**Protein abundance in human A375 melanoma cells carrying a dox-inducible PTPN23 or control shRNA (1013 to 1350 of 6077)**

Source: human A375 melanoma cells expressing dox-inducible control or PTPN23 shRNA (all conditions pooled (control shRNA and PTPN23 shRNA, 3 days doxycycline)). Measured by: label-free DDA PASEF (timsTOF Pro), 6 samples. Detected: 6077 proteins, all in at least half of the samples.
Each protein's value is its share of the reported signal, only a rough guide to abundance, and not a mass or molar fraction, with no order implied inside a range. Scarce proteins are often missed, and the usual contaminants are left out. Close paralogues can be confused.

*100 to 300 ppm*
- ABCF2 [Q9UG63]
- ABHD14B [Q96IU4]
- ACAT2 [Q9BWD1]
- ACO2 [Q99798]
- ACTL6A [O96019]
- ACTR1A [P61163]
- ADD3 [Q9UEY8]
- ADI1 [Q9BV57]
- ADK [P55263]
- ADNP [Q9H2P0]
- ADRM1 [Q16186]
- ADSS2 [P30520]
- AGK [Q53H12]
- AGPS [O00116]
- AK1 [P00568]
- ALDOC [P09972]
- ALG5 [Q9Y673]
- AMOTL2 [Q9Y2J4]
- ANKRD17 [O75179]
- ANXA4 [P09525]
- AP1M1 [Q9BXS5]
- AP2M1 [Q96CW1]
- AP3B1 [O00203]
- API5 [Q9BZZ5]
- ARF5 [P84085]
- ARMC6 [Q6NXE6]
- ASCC3 [Q8N3C0]
- ATOX1 [O00244]
- ATP13A1 [Q9HD20]
- ATP1B3 [P54709]
- ATP5ME [P56385]
- BAG2 [O95816]
- BAG6 [P46379]
- BAZ1B [Q9UIG0]
- BCCIP [Q9P287]
- BLMH [Q13867]
- BMS1 [Q14692]
- BOLA2 [Q9H3K6]
- BPNT1 [O95861]
- BSG [P35613]
- BYSL [Q13895]
- BZW1 [Q7L1Q6]
- CARHSP1 [Q9Y2V2]
- CARS1 [P49589]
- CBR3 [O75828]
- CCAR2 [Q8N163]
- CCDC124 [Q96CT7]
- CCDC47 [Q96A33]
- CCNB1 [P14635]
- CDK11B [P21127]
- CDK6 [Q00534]
- CDV3 [Q9UKY7]
- CEMIP2 [Q9UHN6]
- CEP41 [Q9BYV8]
- CHAMP1 [Q96JM3]
- CHCHD3 [Q9NX63]
- CHERP [Q8IWX8]
- CHP1 [Q99653]
- CIAPIN1 [Q6FI81]
- CLINT1 [Q14677]
- CLPX [O76031]
- CLTA [P09496]
- CMPK1 [P30085]
- CNBP [P62633]
- CNDP2 [Q96KP4]
- CNPY2 [Q9Y2B0]
- COASY [Q13057]
- COPE [O14579]
- COPS2 [P61201]
- COPS3 [Q9UNS2]
- CORO1B [Q9BR76]
- CPOX [P36551]
- CSNK1A1 [P48729]
- CSNK2A2 [P19784]
- CSNK2B [P67870]
- CSPG4 [Q6UVK1]
- CSTF1 [Q05048]
- CSTF2 [P33240]
- CSTF3 [Q12996]
- CT45A2 [Q5DJT8]
- CTNNB1 [P35222]
- CTSC [P53634]
- CUL1 [Q13616]
- CUL2 [Q13617]
- CUL4B [Q13620]
- CYC1 [P08574]
- CYFIP1 [Q7L576]
- DARS2 [Q6PI48]
- DBNL [Q9UJU6]
- DCPS [Q96C86]
- DDX41 [Q9UJV9]
- DDX54 [Q8TDD1]
- DDX56 [Q9NY93]
- DECR1 [Q16698]
- DHX29 [Q7Z478]
- DIDO1 [Q9BTC0]
- DLD [P09622]
- DLST [P36957]
- DMAC2L [Q99766]
- DNAJB1 [P25685]
- DNAJC13 [O75165]
- DPYSL3 [Q14195]
- DTYMK [P23919]
- DUSP12 [Q9UNI6]
- ECH1 [Q13011]
- ECHS1 [P30084]
- EFHD2 [Q96C19]
- EHD2 [Q9NZN4]
- EHD3 [Q9NZN3]
- EIF1 [P41567]
- EIF2AK2 [P19525]
- ELAC2 [Q9BQ52]
- ELOB [Q15370]
- ELP1 [O95163]
- EMG1 [Q92979]
- ERO1A [Q96HE7]
- ESYT2 [A0FGR8]
- ETFA [P13804]
- EWSR1 [Q01844]
- FAM3C [Q92520]
- FANCI [Q9NVI1]
- FIBP [O43427]
- FKBP1A [P62942]
- FLOT2 [Q14254]
- G3BP2 [Q9UN86]
- GALNT2 [Q10471]
- GBE1 [Q04446]
- GBF1 [Q92538]
- GDA [Q9Y2T3]
- GDI1 [P31150]
- GFM1 [Q96RP9]
- GIPC1 [O14908]
- GLOD4 [Q9HC38]
- GLS [O94925]
- GMDS [O60547]
- GNL2 [Q13823]
- GPRC5A [Q8NFJ5]
- GPS1 [Q13098]
- GPX1 [P07203]
- GRPEL1 [Q9HAV7]
- GSS [P48637]
- GTF2F2 [P13984]
- GTF3C1 [Q12789]
- H3-7 [Q5TEC6]
- HACD3 [Q9P035]
- HELLS [Q9NRZ9]
- HEXB [P07686]
- HMGCS1 [Q01581]
- HNRNPH3 [P31942]
- HSD17B12 [Q53GQ0]
- HSDL2 [Q6YN16]
- IL13RA2 [Q14627]
- IMPA1 [P29218]
- IPO11 [Q9UI26]
- ITPA [Q9BY32]
- KIF11 [P52732]
- KIF2A [O00139]
- KLC1 [Q07866]
- KPNA4 [O00629]
- LAMP1 [P11279]
- LLGL1 [Q15334]
- LRPAP1 [P30533]
- LRRC8E [Q6NSJ5]
- LSM12 [Q3MHD2]
- LYAR [Q9NX58]
- LYPLA2 [O95372]
- MANF [P55145]
- MAP2K2 [P36507]
- MCMBP [Q9BTE3]
- MOGS [Q13724]
- MPRIP [Q6WCQ1]
- MRE11 [P49959]
- MRI1 [Q9BV20]
- MRPL12 [P52815]
- MRPL14 [Q6P1L8]
- MRPS22 [P82650]
- MRPS27 [Q92552]
- MTPN [P58546]
- MVP [Q14764]
- MYG1 [Q9HB07]
- MYO18A [Q92614]
- MYO1E [Q12965]
- NAP1L4 [Q99733]
- NCDN [Q9UBB6]
- NCLN [Q969V3]
- NDUFS1 [P28331]
- NIFK [Q9BYG3]
- NIP7 [Q9Y221]
- NNMT [P40261]
- NOC3L [Q8WTT2]
- NOL6 [Q9H6R4]
- NOMO1 [Q15155]
- NOP14 [P78316]
- NUDT5 [Q9UKK9]
- NUP160 [Q12769]
- NUP88 [Q99567]
- NUP98 [P52948]
- NUTF2 [P61970]
- OBSL1 [O75147]
- OCRL [Q01968]
- OGA [O60502]
- OGT [O15294]
- OXSR1 [O95747]
- P3H1 [Q32P28]
- PABPN1 [Q86U42]
- PAK2 [Q13177]
- PBK [Q96KB5]
- PCMT1 [P22061]
- PDCD6 [O75340]
- PDE12 [Q6L8Q7]
- PDHB [P11177]
- PDLIM5 [Q96HC4]
- PDPR [Q8NCN5]
- PEPD [P12955]
- PEX16 [Q9Y5Y5]
- PFDN5 [Q99471]
- PGAM5 [Q96HS1]
- PITHD1 [Q9GZP4]
- PITRM1 [Q5JRX3]
- PMPCB [O75439]
- PNPT1 [Q8TCS8]
- POLD1 [P28340]
- PPAN [Q9NQ55]
- PPP2R2A [P63151]
- PPP6R3 [Q5H9R7]
- PREP [P48147]
- PRKAR2A [P13861]
- PRPS2 [P11908]
- PSMB4 [P28070]
- PSMD8 [P48556]
- PSPH [P78330]
- PTPN11 [Q06124]
- PUS7 [Q96PZ0]
- PYGL [P06737]
- QTRT2 [Q9H974]
- RAB13 [P51153]
- RAB18 [Q9NP72]
- RAB3GAP2 [Q9H2M9]
- RAB6A [P20340]
- RAB8A [P61006]
- RANBP3 [Q9H6Z4]
- RAVER1 [Q8IY67]
- RBBP4 [Q09028]
- RBIS [Q8N0T1]
- RBM10 [P98175]
- RETREG3 [Q86VR2]
- RHEB [Q15382]
- RNF20 [Q5VTR2]
- RPA2 [P15927]
- RPL36A [P83881]
- RPRD1B [Q9NQG5]
- RPS24 [P62847]
- RRP1B [Q14684]
- RRP9 [O43818]
- RRS1 [Q15050]
- RTF1 [Q92541]
- RTRAF [Q9Y224]
- S100A11 [P31949]
- S100A16 [Q96FQ6]
- SACM1L [Q9NTJ5]
- SART1 [O43290]
- SART3 [Q15020]
- SCP2 [P22307]
- SEC22B [O75396]
- SEC23B [Q15437]
- SEC23IP [Q9Y6Y8]
- SEC24C [P53992]
- SF3A2 [Q15428]
- SFXN1 [Q9H9B4]
- SH3GL1 [Q99961]
- SKIC3 [Q6PGP7]
- SLIRP [Q9GZT3]
- SLK [Q9H2G2]
- SNRPC [P09234]
- SNRPF [P62306]
- SNTB2 [Q13425]
- SNX1 [Q13596]
- SNX3 [O60493]
- SNX5 [Q9Y5X3]
- SON [P18583]
- SRI [P30626]
- SRP54 [P61011]
- SRRM2 [Q9UQ35]
- SRSF5 [Q13243]
- SSR4 [P51571]
- STT3A [P46977]
- SUMO3 [P55854]
- SUPT6H [Q7KZ85]
- SYAP1 [Q96A49]
- TARDBP [Q13148]
- TBC1D15 [Q8TC07]
- TBCB [Q99426]
- TBCE [Q15813]
- TES [Q9UGI8]
- TM9SF3 [Q9HD45]
- TMED10 [P49755]
- TMED9 [Q9BVK6]
- TMEM109 [Q9BVC6]
- TMX1 [Q9H3N1]
- TOMM20 [Q15388]
- TOP2B [Q02880]
- TOR1AIP1 [Q5JTV8]
- TPP2 [P29144]
- TRA2B [P62995]
- TRIP12 [Q14669]
- TRIP13 [Q15645]
- TRMT112 [Q9UI30]
- TSN [Q15631]
- TUBB6 [Q9BUF5]
- TWF1 [Q12792]
- TXNL1 [O43396]
- U2AF1 [Q01081]
- UBA3 [Q8TBC4]
- UBA6 [A0AVT1]
- UBE2I [P63279]
- UBE2L3 [P68036]
- UBE2T [Q9NPD8]
- UBXN1 [Q04323]
- UGP2 [Q16851]
- UQCRC1 [P31930]
- UQCRFS1 [P47985]
- USP15 [Q9Y4E8]
- UTP25 [Q68CQ4]
- UTP6 [Q9NYH9]
- VAPA [Q9P0L0]
- VDAC3 [Q9Y277]
- VMA21 [Q3ZAQ7]
- VPS26A [O75436]
- VRK1 [Q99986]
- WDR12 [Q9GZL7]
- XPNPEP1 [Q9NQW7]
- XRCC1 [P18887]
- YKT6 [O15498]
- YTHDF1 [Q9BYJ9]
- YWHAH [Q04917]
- ZMPSTE24 [O75844]
- ZNF609 [O15014]
- ZW10 [O43264]